TransThyretin-Related family domain (ttr-17), Caenorhabditis elegans

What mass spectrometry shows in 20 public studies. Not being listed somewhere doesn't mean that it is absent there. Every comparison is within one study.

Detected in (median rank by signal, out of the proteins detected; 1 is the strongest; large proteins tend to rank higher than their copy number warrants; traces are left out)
* adult worm [rank 190 of 1900 (1 study)]
* whole organism [rank 840 of 4500 (5 studies, 350 to 1800)]
* dauer larva [rank 740 of 3100 (1 study)]
* whole body [rank 1300 of 4900 (4 studies, 380 to 1600)]
* larva [rank 1200 of 3300 (1 study)]
* whole animal [rank 1600 of 4700 (4 studies, 1200 to 2000)]
* intestine [rank 1300 of 2100 (1 study)]
* gonad [rank 1500 of 2500 (1 study)]
* young adult [rank 2800 of 5200 (2 studies, 2400 to 3200)]

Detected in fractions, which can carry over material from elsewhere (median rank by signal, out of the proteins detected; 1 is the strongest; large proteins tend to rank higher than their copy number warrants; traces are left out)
* whole-animal lysate, soluble fraction [rank 870 of 4000 (1 study)]

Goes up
* adult day 10 vs adult day 1, in single whole adult Caenorhabditis elegans worms: quantified only in Day 10 (n=10)
* adult day 5 vs adult day 1, in single whole adult Caenorhabditis elegans worms: quantified only in Day 5 (n=11)
* UV-B (60 mJ/cm2, 6 h) vs mock treatment, in whole L1 larvae of Caenorhabditis elegans (wild type N2): 3-fold (n=5)
* UV-B (60 mJ/cm2, 6 h) vs mock treatment, in whole L1 larvae of Caenorhabditis elegans lin-52(n771) mutants: 2.6-fold (n=5)
* day 6 vs day 0, wild type, in insoluble protein aggregates from Caenorhabditis elegans: 6.2-fold (n=3)
* day 5 vs day 1 of adulthood, wild type, in whole adult C. elegans worms: 2-fold (n=4)
* day 15 vs day 1 of adulthood, wild type, in whole adult C. elegans worms: 4-fold (n=4)
* ncl-1 RNAi vs control RNAi at adult day 2, in whole adult Caenorhabditis elegans worms fed E. coli HT115: 1.7-fold (n=5)
* adult day 12 vs adult day 2, both control RNAi, in whole adult Caenorhabditis elegans worms fed E. coli HT115: 3.1-fold (n=5)
* metformin (100 mM) vs untreated, in wild-type worms, in whole wild-type Caenorhabditis elegans worms grown on E. coli: 1.8-fold (n=3)

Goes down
* L3 larvae (exiting dauer) vs dauer larvae, in whole daf-2(e1370) mutant Caenorhabditis elegans larvae: 2.9-fold (n=3)
* rpn-6 RNAi vs empty vector RNAi, in whole day 5 adult Caenorhabditis elegans worms: 1.6-fold (n=3)